# Trub1, Pseudouridylate synthase TRUB1, Rattus norvegicus [Q5M934]

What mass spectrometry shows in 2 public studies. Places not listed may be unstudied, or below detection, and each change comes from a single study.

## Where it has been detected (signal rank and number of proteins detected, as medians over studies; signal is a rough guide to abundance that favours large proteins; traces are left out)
heart primordium [#4100 of 7200 (1 study)]
primitive heart tube [#4800 of 7100 (1 study)]
INS-1E cells [#6000 of 10000 (1 study)]

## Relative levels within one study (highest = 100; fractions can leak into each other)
fractions of INS-1E cells: cytoplasm 100, whole 39, membranes 33, nucleus 22

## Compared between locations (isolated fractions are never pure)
cytoplasm vs total lysate, in Rattus norvegicus INS-1E cells: 1.6x higher (n=3)